## Transcription elongation factor (5570895) in Aedes aegypti

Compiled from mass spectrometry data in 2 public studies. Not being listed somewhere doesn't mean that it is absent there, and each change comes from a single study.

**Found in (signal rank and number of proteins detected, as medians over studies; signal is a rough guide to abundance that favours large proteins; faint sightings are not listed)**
• Aag-2 cells  #680 of 1400 (1 study)
• Aag-2 cells (Aedes aegypti with Chikungunya virus)  #820 of 1300 (1 study)
• testis (Aedes aegypti with Wolbachia pipientis)  #1300 of 2400 (1 study)

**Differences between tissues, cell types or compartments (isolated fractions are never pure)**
• early embryo vs testis — Aedes aegypti — quantified only in testis (n=3)